## rpsD (Small ribosomal subunit protein uS4), Helicobacter pylori

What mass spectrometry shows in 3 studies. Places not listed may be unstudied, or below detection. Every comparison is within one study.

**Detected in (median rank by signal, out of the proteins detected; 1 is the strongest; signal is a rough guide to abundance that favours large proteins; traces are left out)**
* cultured cells — rank 87 of 1100 (3 studies, 38 to 230)

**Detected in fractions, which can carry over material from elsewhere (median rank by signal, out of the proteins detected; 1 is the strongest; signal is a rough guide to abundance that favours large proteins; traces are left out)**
* cultured cells, shaving supernatant — rank 200 of 800 (1 study)

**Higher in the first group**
* shaving supernatant of live Helicobacter pylori strain J99 cells; trypsin shaving vs no trypsin, 10 min, unfixed cells: 5.6-fold (n=4)
* shaving supernatant of live Helicobacter pylori strain J99 cells; trypsin shaving vs no trypsin, 20 min, unfixed cells: 4.6-fold (n=4)
* shaving supernatant of live Helicobacter pylori strain J99 cells; trypsin shaving vs no trypsin, 30 min, unfixed cells: 3.7-fold (n=4)
* shaving supernatant of live Helicobacter pylori strain J99 cells; trypsin shaving vs no trypsin, 10 min, PFA-fixed cells: 2-fold (n=4)